## Plasma proteins in human infants with biliary atresia compared with healthy age-matched infants

Biliary atresia is a progressive fibro-inflammatory obliteration of the bile ducts in early infancy. It blocks bile flow and leads to cholestatic liver injury and fibrosis. Plasma from infants with the disease, aged two to eight months, was compared with plasma from age-matched healthy infants by label-free data-independent acquisition mass spectrometry, with the aim of finding circulating biomarkers.

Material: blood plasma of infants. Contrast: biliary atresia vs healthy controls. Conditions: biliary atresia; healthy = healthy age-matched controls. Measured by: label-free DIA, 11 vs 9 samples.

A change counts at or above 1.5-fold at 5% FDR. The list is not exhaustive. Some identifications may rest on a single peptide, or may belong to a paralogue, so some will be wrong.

Of 537 proteins tested, 22 were higher and 32 lower in “biliary atresia” than in “healthy”.

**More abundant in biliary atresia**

| gene | fold change | consistent replicates |
| --- | --- | --- |
| AFP | 13× | 9/10 |
| PIGR | 5.9× | 11/11 |
| CEACAM1 | 4.8× | 9/10 |
| ICAM1 | 4.3× | 10/11 |
| H6PD | 3.8× | 8/8 |
| ALDOB | 3.3× | 10/11 |
| CTSD | 3× | 11/11 |
| PVR | 2.4× | 11/11 |
| IGKV1D-16 | 2.4× | 10/10 |
| APOE | 2.2× | 11/11 |
| LBP | 2× | 11/11 |
| IGKV1-5 | 1.9× | 11/11 |
| IGHV3-74 | 1.9× | 10/11 |
| IGHV3-64 | 1.9× | 9/11 |
| FSD1 | 1.9× | 11/11 |
| IGKV1D-8 | 1.8× | 11/11 |
| F5 | 1.7× | 10/11 |
| IGKV4-1 | 1.6× | 10/11 |
| IGLC2 | 1.6× | 10/11 |
| ITIH3 | 1.5× | 11/11 |
| IGHV3-23 | 1.5× | 11/11 |
| C9 | 1.5× | 9/11 |

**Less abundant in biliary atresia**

| gene | fold change | consistent replicates |
| --- | --- | --- |
| ACAN | 4.1× | 9/11 |
| CFHR4 | 4× | 7/8 |
| CD93 | 3.2× | 10/10 |
| ITGB1 | 3.1× | 10/10 |
| RNASE1 | 3.1× | 10/10 |
| APOA1 | 2.9× | 11/11 |
| ITGA2 | 2.7× | 9/9 |
| ITGA8 | 2.7× | 10/11 |
| PFN1 | 2.5× | 11/11 |
| LCAT | 2.2× | 11/11 |
| SPARCL1 | 2.2× | 9/9 |
| PRG2 | 2.1× | 9/10 |
| APMAP | 2.1× | 11/11 |
| COL1A2 | 2.1× | 11/11 |
| PI16 | 2× | 11/11 |
| APOA2 | 2× | 11/11 |
| BCHE | 2× | 11/11 |
| OLFM1 | 1.9× | 10/11 |
| PGLYRP2 | 1.9× | 11/11 |
| HPX | 1.8× | 9/11 |
| TNXB | 1.7× | 11/11 |
| ISLR | 1.7× | 11/11 |
| HRG | 1.7× | 10/11 |
| SERPINA5 | 1.7× | 11/11 |
| APOA4 | 1.7× | 11/11 |
| IGFALS | 1.6× | 10/11 |
| SHBG | 1.6× | 10/11 |
| MMP2 | 1.6× | 10/11 |
| GPLD1 | 1.6× | 11/11 |
| APOM | 1.6× | 11/11 |
| PON1 | 1.5× | 11/11 |
| SERPINA4 | 1.5× | 11/11 |

Alpha-fetoprotein shows the largest rise. Because its level is naturally high at birth and falls steeply over the first months, part of this difference may depend on exact age as well as on liver injury. Proteins linked to bile ducts and hepatocytes (PIGR, CEACAM1, ALDOB) are higher, while HDL components (APOA1, APOA2, APOA4, LCAT) and several liver-made plasma proteins (BCHE, HRG, hemopexin, IGFALS) are lower, a pattern consistent with cholestasis and reduced liver synthetic function.